**Mus musculus Tetraspanin-11 (Tspan11)**

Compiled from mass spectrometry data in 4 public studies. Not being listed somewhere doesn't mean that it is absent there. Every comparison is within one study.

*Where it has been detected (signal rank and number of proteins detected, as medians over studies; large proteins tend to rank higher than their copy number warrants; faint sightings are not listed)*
• NIH-3T3 cells  #3400 of 6800 (1 study)
• lung  #5300 of 9400 (2 studies, 4900 to 5600)

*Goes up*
• day 21 vs day 7 of osteogenic differentiation, in matrix vesicles isolated from extracellular matrix of MC3T3-E1 mouse osteoblast cultures: 1.8x (n=3)